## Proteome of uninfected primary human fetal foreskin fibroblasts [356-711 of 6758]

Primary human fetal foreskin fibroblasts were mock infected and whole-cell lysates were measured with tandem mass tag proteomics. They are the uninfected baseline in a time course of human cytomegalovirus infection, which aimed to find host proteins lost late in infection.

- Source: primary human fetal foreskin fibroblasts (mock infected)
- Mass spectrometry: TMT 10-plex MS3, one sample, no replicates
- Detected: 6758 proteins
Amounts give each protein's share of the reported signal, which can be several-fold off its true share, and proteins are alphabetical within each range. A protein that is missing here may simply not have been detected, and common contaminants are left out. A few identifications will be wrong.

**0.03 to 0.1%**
ABCF2 (ATP-binding cassette sub-family F member 2) [Q9UG63]; ACAA2 (3-ketoacyl-CoA thiolase, mitochondrial) [P42765]; ACIN1 (Apoptotic chromatin condensation inducer in the nucleus) [Q9UKV3]; ACO2 (Aconitate hydratase, mitochondrial) [Q99798]; ACSL3 (Fatty acid CoA ligase Acsl3) [O95573]; ACSL4 (Long-chain-fatty-acid--CoA ligase 4) [O60488]; ACTR2 (Actin-related protein 2) [P61160]; ACTR3 (Actin-related protein 3) [P61158]; AFAP1 (Actin filament-associated protein 1) [Q8N556]; AHCTF1 (Protein ELYS) [Q8WYP5]; AHNAK2 (Protein AHNAK2) [Q8IVF2]; AK3 (GTP:AMP phosphotransferase AK3, mitochondrial) [Q9UIJ7].
ALCAM (CD166 antigen) [Q13740]; ALDH18A1 (Delta-1-pyrroline-5-carboxylate synthase) [P54886]; ALDH7A1 (Alpha-aminoadipic semialdehyde dehydrogenase) [P49419]; ALDH9A1 (4-trimethylaminobutyraldehyde dehydrogenase) [P49189]; ANLN (Anillin) [Q9NQW6]; ANXA4 (Annexin A4) [P09525]; AP2M1 (AP-2 complex subunit mu) [Q96CW1]; AP3D1 (AP-3 complex subunit delta-1) [O14617]; API5 (Apoptosis inhibitor 5) [Q9BZZ5]; APPL2 (DCC-interacting protein 13-beta) [Q8NEU8]; ARPC2 (Actin-related protein 2/3 complex subunit 2) [O15144]; ARPC5 (Actin-related protein 2/3 complex subunit 5) [O15511].
ASNS (Asparagine synthetase [glutamine-hydrolyzing]) [P08243]; ATAD3B (ATPase family AAA domain-containing protein 3B) [Q5T9A4]; ATL3 (Atlastin-3) [Q6DD88]; ATP13A1 (Endoplasmic reticulum transmembrane helix translocase) [Q9HD20]; ATP2A2 (Sarcoplasmic/endoplasmic reticulum calcium ATPase 2) [P16615]; ATP2B2 (Plasma membrane calcium-transporting ATPase 2) [Q01814]; ATP5F1B (ATP synthase F(1) complex subunit beta, mitochondrial) [P06576]; ATXN2L (Ataxin-2-like protein) [Q8WWM7]; BAZ1B (Tyrosine-protein kinase BAZ1B) [Q9UIG0]; BCAP31 (B-cell receptor-associated protein 31) [P51572]; BCLAF1 (Bcl-2-associated transcription factor 1) [Q9NYF8]; BPNT2 (Golgi-resident adenosine 3',5'-bisphosphate 3'-phosphatase) [Q9NX62].
CAD (Multifunctional protein CAD) [P27708]; CAPN1 (Calpain-1 catalytic subunit) [P07384]; CAPN2 (Calpain-2 catalytic subunit) [P17655]; CAPZA1 (F-actin-capping protein subunit alpha-1) [P52907]; CARS1 (Cysteine--tRNA ligase, cytoplasmic) [P49589]; CAT (Catalase) [P04040]; CAV1 (Caveolin-1) [Q03135]; CCAR2 (Cell cycle and apoptosis regulator protein 2) [Q8N163]; CCT6A (T-complex protein 1 subunit zeta) [P40227]; CDC42BPA (Serine/threonine-protein kinase MRCK alpha) [Q5VT25]; CDC42BPB (Serine/threonine-protein kinase MRCK beta) [Q9Y5S2]; CFL2 (Cofilin-2) [Q9Y281].
CHD3 (Chromodomain-helicase-DNA-binding protein 3) [Q12873]; CLIC1 (Chloride intracellular channel protein 1) [O00299]; CLIC4 (Chloride intracellular channel protein 4) [Q9Y696]; CLIP1 (CAP-Gly domain-containing linker protein 1) [P30622]; CNN1 (Calponin-1) [P51911]; CNN3 (Calponin-3) [Q15417]; CNOT1 (CCR4-NOT transcription complex subunit 1) [A5YKK6]; CNP (2',3'-cyclic-nucleotide 3'-phosphodiesterase) [P09543]; COL18A1 (Collagen alpha-1(XVIII) chain) [P39060]; COL5A1 (Collagen alpha-1(V) chain) [P20908]; COLGALT1 (Procollagen galactosyltransferase 1) [Q8NBJ5]; COPS2 (COP9 signalosome complex subunit 2) [P61201].
CPNE3 (Copine-3) [O75131]; CRTAP (Cartilage-associated protein) [O75718]; CS (Citrate synthase, mitochondrial) [O75390]; CSE1L (Exportin-2) [P55060]; CSPG4 (Chondroitin sulfate proteoglycan 4) [Q6UVK1]; CTPS1 (CTP synthase 1) [P17812]; CTSA (Lysosomal protective protein) [P10619]; CTSB (Cathepsin B) [P07858]; CTTN (Src substrate cortactin) [Q14247]; CYB5R1 (NADH-cytochrome b5 reductase 1) [Q9UHQ9]; DAP (Death-associated protein 1) [P51397]; DCTN1 (Dynactin subunit 1) [Q14203].
DDX39B (Spliceosome RNA helicase DDX39B) [Q13838]; DDX5 (Probable ATP-dependent RNA helicase DDX5) [P17844]; DECR1 (2,4-dienoyl-CoA reductase [(3E)-enoyl-CoA-producing], mitochondrial) [Q16698]; DEK (Protein DEK) [P35659]; DHX15 (ATP-dependent RNA helicase DHX15) [O43143]; DHX29 (ATP-dependent RNA helicase DHX29) [Q7Z478]; DHX30 (ATP-dependent RNA helicase DHX30) [Q7L2E3]; DIS3 (Exosome complex exonuclease RRP44) [Q9Y2L1]; DNAJB4 (DnaJ homolog subfamily B member 4) [Q9UDY4]; DNM1L (Dynamin-1-like protein) [O00429]; DOCK7 (Dedicator of cytokinesis protein 7) [Q96N67]; DPP4 (Dipeptidyl peptidase 4) [P27487].
DYNC1LI1 (Cytoplasmic dynein 1 light intermediate chain 1) [Q9Y6G9]; EEF1B2 (Elongation factor 1-beta) [P24534]; EFTUD2 (116 kDa U5 small nuclear ribonucleoprotein component) [Q15029]; EGFR (Epidermal growth factor receptor) [P00533]; EHD1 (EH domain-containing protein 1) [Q9H4M9]; EHD4 (EH domain-containing protein 4) [Q9H223]; EIF2S1 (Eukaryotic translation initiation factor 2 subunit 1) [P05198]; EIF2S2 (Eukaryotic translation initiation factor 2 subunit 2) [P20042]; EIF3D (Eukaryotic translation initiation factor 3 subunit D) [O15371]; EIF3F (Eukaryotic translation initiation factor 3 subunit F) [O00303]; EIF3I (Eukaryotic translation initiation factor 3 subunit I) [Q13347]; EIF3L (Eukaryotic translation initiation factor 3 subunit L) [Q9Y262].
EIF4A3 (Eukaryotic initiation factor 4A-III) [P38919]; EIF4B (Eukaryotic translation initiation factor 4B) [P23588]; EIF4G3 (Eukaryotic translation initiation factor 4 gamma 3) [O43432]; EIF5A (Eukaryotic translation initiation factor 5A-1) [P63241]; ERAP1 (Endoplasmic reticulum aminopeptidase 1) [Q9NZ08]; ERP44 (Endoplasmic reticulum resident protein 44) [Q9BS26]; ETF1 (Eukaryotic peptide chain release factor subunit 1) [P62495]; FAM120A (Constitutive coactivator of PPAR-gamma-like protein 1) [Q9NZB2]; FARP1 (FERM, ARHGEF and pleckstrin domain-containing protein 1) [Q9Y4F1]; FARSB (Phenylalanine--tRNA ligase beta subunit) [Q9NSD9]; FAT1 (Protocadherin Fat 1) [Q14517]; FBL (rRNA 2'-O-methyltransferase fibrillarin) [P22087].
FBLN1 (Fibulin-1) [P23142]; FH (Fumarate hydratase, mitochondrial) [P07954]; FHL1 (Four and a half LIM domains protein 1) [Q13642]; FKBP4 (Peptidyl-prolyl cis-trans isomerase FKBP4) [Q02790]; FKBP9 (Peptidyl-prolyl cis-trans isomerase FKBP9) [O95302]; FNDC3A (Fibronectin type-III domain-containing protein 3A) [Q9Y2H6]; FUBP1 (Far upstream element-binding protein 1) [Q96AE4]; FUBP3 (Far upstream element-binding protein 3) [Q96I24]; G3BP1 (Ras GTPase-activating protein-binding protein 1) [Q13283]; GALNT2 (Polypeptide N-acetylgalactosaminyltransferase 2) [Q10471]; GART (Trifunctional purine biosynthetic protein adenosine-3) [P22102]; GBE1 (1,4-alpha-glucan-branching enzyme) [Q04446].
GDI1 (Rab GDP dissociation inhibitor alpha) [P31150]; GDI2 (Rab GDP dissociation inhibitor beta) [P50395]; GLRX3 (Glutaredoxin-3) [O76003]; GLUD1 (Glutamate dehydrogenase 1, mitochondrial) [P00367]; GMPS (GMP synthase [glutamine-hydrolyzing]) [P49915]; GOLGA3 (Golgin subfamily A member 3) [Q08378]; GOT2 (Aspartate aminotransferase, mitochondrial) [P00505]; GPI (Glucose-6-phosphate isomerase) [P06744]; GSTO1 (Glutathione S-transferase omega-1) [P78417]; GTF2I (General transcription factor II-I) [P78347]; GTPBP4 (GTP-binding protein 4) [Q9BZE4]; H2AZ1 (Histone H2A.Z) [P0C0S5].
HADHB (Trifunctional enzyme subunit beta, mitochondrial) [P55084]; HARS1 (Histidine--tRNA ligase, cytoplasmic) [P12081]; HEATR1 (HEAT repeat-containing protein 1) [Q9H583]; HERC4 (Probable E3 ubiquitin-protein ligase HERC4) [Q5GLZ8]; HEXB (Beta-hexosaminidase subunit beta) [P07686]; HGS (Hepatocyte growth factor-regulated tyrosine kinase substrate) [O14964]; HMGA1 (High mobility group protein HMG-I/HMG-Y) [P17096]; HNRNPD (Heterogeneous nuclear ribonucleoprotein D0) [Q14103]; HNRNPDL (Heterogeneous nuclear ribonucleoprotein D-like) [O14979]; HNRNPH1 (Heterogeneous nuclear ribonucleoprotein H) [P31943]; HNRNPL (Heterogeneous nuclear ribonucleoprotein L) [P14866]; HNRNPUL1 (Heterogeneous nuclear ribonucleoprotein U-like protein 1) [Q9BUJ2].
HP1BP3 (Heterochromatin protein 1-binding protein 3) [Q5SSJ5]; HSD17B4 (Peroxisomal multifunctional enzyme type 2) [P51659]; HSDL2 (Hydroxysteroid dehydrogenase-like protein 2) [Q6YN16]; HSPA1B (Heat shock 70 kDa protein 1B) [P0DMV9]; HSPA2 (Heat shock-related 70 kDa protein 2) [P54652]; HSPH1 (Heat shock protein 105 kDa) [Q92598]; HYOU1 (Hypoxia up-regulated protein 1) [Q9Y4L1]; IARS2 (Isoleucine--tRNA ligase, mitochondrial) [Q9NSE4]; IDH2 (Isocitrate dehydrogenase [NADP], mitochondrial) [P48735]; IFI16 (Gamma-interferon-inducible protein 16) [Q16666]; IGF2BP2 (Insulin-like growth factor 2 mRNA-binding protein 2) [Q9Y6M1]; IKBIP (Inhibitor of nuclear factor kappa-B kinase-interacting protein) [Q70UQ0].
ITPR3 (Inositol 1,4,5-trisphosphate-gated calcium channel ITPR3) [Q14573]; KARS1 (Lysine--tRNA ligase) [Q15046]; KHDRBS1 (KH domain-containing, RNA-binding, signal transduction-associated protein 1) [Q07666]; KLC1 (Kinesin light chain 1) [Q07866]; KPNB1 (Importin subunit beta-1) [Q14974]; LARP1 (La-related protein 1) [Q6PKG0]; LDHB (L-lactate dehydrogenase B chain) [P07195]; LMAN2 (Vesicular integral-membrane protein VIP36) [Q12907]; LMOD1 (Leiomodin-1) [P29536]; LRPAP1 (Alpha-2-macroglobulin receptor-associated protein) [P30533]; LTA4H (Leukotriene A-4 hydrolase) [P09960]; LTBP1 (Latent-transforming growth factor beta-binding protein 1) [Q14766].
LTN1 (E3 ubiquitin-protein ligase listerin) [O94822]; MACROH2A1 (Core histone macro-H2A.1) [O75367]; MAPK1 (Mitogen-activated protein kinase 1) [P28482]; MARCKS (Myristoylated alanine-rich C-kinase substrate) [P29966]; MAT2A (S-adenosylmethionine synthase isoform type-2) [P31153]; MATR3 (Matrin-3) [P43243]; MDH2 (Malate dehydrogenase, mitochondrial) [P40926]; MIA3 (Transport and Golgi organization protein 1 homolog) [Q5JRA6]; MLEC (Malectin) [Q14165]; MPRIP (Myosin phosphatase Rho-interacting protein) [Q6WCQ1]; MTHFD1 (C-1-tetrahydrofolate synthase, cytoplasmic) [P11586]; MTREX (Exosome RNA helicase MTR4) [P42285].
MYL6 (Myosin light polypeptide 6) [P60660]; MYO5A (Unconventional myosin-Va) [Q9Y4I1]; MYO6 (Unconventional myosin-VI) [Q9UM54]; MYO9B (Unconventional myosin-IXb) [Q13459]; NARS1 (Asparagine--tRNA ligase, cytoplasmic) [O43776]; NDUFS1 (NADH-ubiquinone oxidoreductase 75 kDa subunit, mitochondrial) [P28331]; NOLC1 (Nucleolar and coiled-body phosphoprotein 1) [Q14978]; NOMO2 (BOS complex subunit NOMO2) [Q5JPE7]; NQO1 (NAD(P)H dehydrogenase [quinone] 1) [P15559]; NRP1 (Neuropilin-1) [O14786]; NSUN2 (RNA cytosine C(5)-methyltransferase NSUN2) [Q08J23]; NUDC (Nuclear migration protein nudC) [Q9Y266].
NUP153 (Nuclear pore complex protein Nup153) [P49790]; NUP205 (Nuclear pore complex protein Nup205) [Q92621]; NUP93 (Nuclear pore complex protein Nup93) [Q8N1F7]; NUP98 (Nuclear pore complex protein Nup98-Nup96) [P52948]; OGDH (2-oxoglutarate dehydrogenase complex component E1) [Q02218]; OLA1 (Obg-like ATPase 1) [Q9NTK5]; OPA1 (Dynamin-like GTPase OPA1, mitochondrial) [O60313]; PABPC4 (Polyadenylate-binding protein 4) [Q13310]; PAFAH1B1 (Platelet-activating factor acetylhydrolase IB subunit beta) [P43034]; PALLD (Palladin) [Q8WX93]; PARK7 (Parkinson disease protein 7) [Q99497]; PARP4 (Protein mono-ADP-ribosyltransferase PARP4) [Q9UKK3].
PARVA (Alpha-parvin) [Q9NVD7]; PCYOX1 (Prenylcysteine oxidase 1) [Q9UHG3]; PDCD11 (Protein RRP5 homolog) [Q14690]; PDGFRB (Platelet-derived growth factor receptor beta) [P09619]; PDIA5 (Protein disulfide-isomerase A5) [Q14554]; PDLIM4 (PDZ and LIM domain protein 4) [P50479]; PDLIM5 (PDZ and LIM domain protein 5) [Q96HC4]; PDS5B (Sister chromatid cohesion protein PDS5 homolog B) [Q9NTI5]; PFKM (ATP-dependent 6-phosphofructokinase, muscle type) [P08237]; PFKP (ATP-dependent 6-phosphofructokinase, platelet type) [Q01813]; PGAM1 (Phosphoglycerate mutase 1) [P18669]; PGD (6-phosphogluconate dehydrogenase, decarboxylating) [P52209].
PHGDH (D-3-phosphoglycerate dehydrogenase) [O43175]; PHLDB1 (Pleckstrin homology-like domain family B member 1) [Q86UU1]; PLIN3 (Perilipin-3) [O60664]; PLXNB2 (Plexin-B2) [O15031]; POLR2A (DNA-directed RNA polymerase II subunit RPB1) [P24928]; PPFIBP1 (Liprin-beta-1) [Q86W92]; PRDX2 (Peroxiredoxin-2) [P32119]; PRDX5 (Peroxiredoxin-5, mitochondrial) [P30044]; PRKAR1A (cAMP-dependent protein kinase type I-alpha regulatory subunit) [P10644]; PRPF6 (Pre-mRNA-processing factor 6) [O94906]; PSAT1 (Phosphoserine aminotransferase) [Q9Y617]; PSMA1 (Proteasome subunit alpha type-1) [P25786].
PSMA7 (Proteasome subunit alpha type-7) [O14818]; PSMC1 (26S proteasome regulatory subunit 4) [P62191]; PSMC2 (26S proteasome regulatory subunit 7) [P35998]; PSMC3 (26S proteasome regulatory subunit 6A) [P17980]; PSMC4 (26S proteasome regulatory subunit 6B) [P43686]; PSMC5 (26S proteasome regulatory subunit 8) [P62195]; PSMD1 (26S proteasome non-ATPase regulatory subunit 1) [Q99460]; PSMD11 (26S proteasome non-ATPase regulatory subunit 11) [O00231]; PSMD12 (26S proteasome non-ATPase regulatory subunit 12) [O00232]; PSMD3 (26S proteasome non-ATPase regulatory subunit 3) [O43242]; PSME1 (Proteasome activator complex subunit 1) [Q06323]; PTK7 (Inactive tyrosine-protein kinase 7) [Q13308].
PTPN23 (Tyrosine-protein phosphatase non-receptor type 23) [Q9H3S7]; PXDN (Peroxidasin homolog) [Q92626]; PYGL (Glycogen phosphorylase, liver form) [P06737]; QARS1 (Glutamine--tRNA ligase) [P47897]; RAB3GAP1 (Rab3 GTPase-activating protein catalytic subunit) [Q15042]; RAB3GAP2 (Rab3 GTPase-activating protein non-catalytic subunit) [Q9H2M9]; RAB7A (Ras-related protein Rab-7a) [P51149]; RAC1 (Ras-related C3 botulinum toxin substrate 1) [P63000]; RAD50 (DNA repair protein RAD50) [Q92878]; RAN (GTP-binding nuclear protein Ran) [P62826]; RANGAP1 (Ran GTPase-activating protein 1) [P46060]; RCN1 (Reticulocalbin-1) [Q15293].
RFTN1 (Raftlin) [Q14699]; RHOB (Rho-related GTP-binding protein RhoB) [P62745]; RNF213 (E3 ubiquitin-protein ligase RNF213) [Q63HN8]; RNPEP (Aminopeptidase B) [Q9H4A4]; ROCK1 (Rho-associated protein kinase 1) [Q13464]; RPL10 (Large ribosomal subunit protein uL16) [P27635]; RPL11 (Large ribosomal subunit protein uL5) [P62913]; RPL12 (Large ribosomal subunit protein uL11) [P30050]; RPL13 (Large ribosomal subunit protein eL13) [P26373]; RPL15 (Large ribosomal subunit protein eL15) [P61313]; RPL18A (Large ribosomal subunit protein eL20) [Q02543]; RPL21 (Large ribosomal subunit protein eL21) [P46778].
RPL23 (Large ribosomal subunit protein uL14) [P62829]; RPL23A (Large ribosomal subunit protein uL23) [P62750]; RPL24 (Large ribosomal subunit protein eL24) [P83731]; RPL28 (Large ribosomal subunit protein eL28) [P46779]; RPL32 (Large ribosomal subunit protein eL32) [P62910]; RPL35A (Large ribosomal subunit protein eL33) [P18077]; RPL36AL (Ribosomal protein eL42-like) [Q969Q0]; RPL5 (Large ribosomal subunit protein uL18) [P46777]; RPL6 (Large ribosomal subunit protein eL6) [Q02878]; RPL7 (Large ribosomal subunit protein uL30) [P18124]; RPL9 (Large ribosomal subunit protein uL6) [P32969]; RPN2 (Dolichyl-diphosphooligosaccharide--protein glycosyltransferase subunit 2) [P04844].
RPS11 (Small ribosomal subunit protein uS17) [P62280]; RPS15A (Small ribosomal subunit protein uS8) [P62244]; RPS18 (Small ribosomal subunit protein uS13) [P62269]; RPS19 (Small ribosomal subunit protein eS19) [P39019]; RPS4X (Small ribosomal subunit protein eS4, X isoform) [P62701]; RPS6 (Small ribosomal subunit protein eS6) [P62753]; RPSA (Small ribosomal subunit protein uS2) [P08865]; RRP12 (RRP12-like protein) [Q5JTH9]; RSL1D1 (Ribosomal L1 domain-containing protein 1) [O76021]; RSU1 (Ras suppressor protein 1) [Q15404]; SACM1L (Phosphatidylinositol-3-phosphatase SAC1) [Q9NTJ5]; SACS (Sacsin) [Q9NZJ4].
SART1 (U4/U6.U5 tri-snRNP-associated protein 1) [O43290]; SCP2 (Sterol carrier protein 2) [P22307]; SEC23A (Protein transport protein Sec23A) [Q15436]; SEC23IP (SEC23-interacting protein) [Q9Y6Y8]; SEC63 (Translocation protein SEC63 homolog) [Q9UGP8]; SEPTIN11 (Septin-11) [Q9NVA2]; SEPTIN8 (Septin-8) [Q92599]; SERBP1 (SERPINE1 mRNA-binding protein 1) [Q8NC51]; SF3A1 (Splicing factor 3A subunit 1) [Q15459]; SF3B3 (Splicing factor 3B subunit 3) [Q15393]; SHMT2 (Serine hydroxymethyltransferase, mitochondrial) [P34897]; SIPA1L1 (Signal-induced proliferation-associated 1-like protein 1) [O43166].
SKIC3 (Superkiller complex protein 3) [Q6PGP7]; SLC25A3 (Solute carrier family 25 member 3) [Q00325]; SLC25A4 (ADP/ATP translocase 1) [P12235]; SLK (STE20-like serine/threonine-protein kinase) [Q9H2G2]; SMARCA4 (SWI/SNF-related matrix-associated actin-dependent regulator of chromatin subfamily A member 4) [P51532]; SMC1A (Structural maintenance of chromosomes protein 1A) [Q14683]; SNRPB (Small nuclear ribonucleoprotein-associated proteins B and B') [P14678]; SON (Protein SON) [P18583]; SP100 (Nuclear autoantigen Sp-100) [P23497]; SQOR (Sulfide:quinone oxidoreductase, mitochondrial) [Q9Y6N5]; SRP54 (Signal recognition particle subunit SRP54) [P61011]; SRPRA (Signal recognition particle receptor subunit alpha) [P08240].
SRRT (Serrate RNA effector molecule homolog) [Q9BXP5]; SRSF1 (Serine/arginine-rich splicing factor 1) [Q07955]; STAT1 (Signal transducer and activator of transcription 1-alpha/beta) [P42224]; STRAP (Serine-threonine kinase receptor-associated protein) [Q9Y3F4]; STXBP3 (Syntaxin-binding protein 3) [O00186]; SUPT16H (FACT complex subunit SPT16) [Q9Y5B9]; SUPT6H (Transcription elongation factor SPT6) [Q7KZ85]; SWAP70 (Switch-associated protein 70) [Q9UH65]; SYNCRIP (Heterogeneous nuclear ribonucleoprotein Q) [O60506]; SYNPO2 (Synaptopodin-2) [Q9UMS6]; TBL2 (Transducin beta-like protein 2) [Q9Y4P3]; TCERG1 (Transcription elongation regulator 1) [O14776].
TCOF1 (Treacle protein) [Q13428]; TCP1 (T-complex protein 1 subunit alpha) [P17987]; TFRC (Transferrin receptor protein 1) [P02786]; TGFBI (Transforming growth factor-beta-induced protein ig-h3) [Q15582]; THRAP3 (Thyroid hormone receptor-associated protein 3) [Q9Y2W1]; TMEM214 (Transmembrane protein 214) [Q6NUQ4]; TMX3 (Protein disulfide-isomerase TMX3) [Q96JJ7]; TNS3 (Tensin-3) [Q68CZ2]; TOP2A (DNA topoisomerase 2-alpha) [P11388]; TP53BP1 (TP53-binding protein 1) [Q12888]; TRIM25 (E3 ubiquitin/ISG15 ligase TRIM25) [Q14258]; TWF1 (Twinfilin-1) [Q12792].
TXLNA (Alpha-taxilin) [P40222]; TXN (Thioredoxin) [P10599]; UBTF (Nucleolar transcription factor 1) [P17480]; UFL1 (E3 UFM1-protein ligase 1) [O94874]; UGGT2 (UDP-glucose:glycoprotein glucosyltransferase 2) [Q9NYU1]; UPF1 (Regulator of nonsense transcripts 1) [Q92900]; UQCRC2 (Cytochrome b-c1 complex subunit 2, mitochondrial) [P22695]; USO1 (General vesicular transport factor p115) [O60763]; USP7 (Ubiquitin carboxyl-terminal hydrolase 7) [Q93009]; USP9X (Ubiquitin carboxyl-terminal hydrolase 9X) [Q93008]; VAPA (Vesicle-associated membrane protein-associated protein A) [Q9P0L0]; VAT1 (Synaptic vesicle membrane protein VAT-1 homolog) [Q99536].
VPS35 (Vacuolar protein sorting-associated protein 35) [Q96QK1]; VPS4B (Vacuolar protein sorting-associated protein 4B) [O75351]; WASHC5 (WASH complex subunit 5) [Q12768]; WNT5A (Protein Wnt-5a) [P41221]; XPO1 (Exportin-1) [O14980]; XRN2 (5'-3' exoribonuclease 2) [Q9H0D6]; YLPM1 (YLP motif-containing protein 1) [P49750]; ZC3HAV1 (Zinc finger CCCH-type antiviral protein 1) [Q7Z2W4].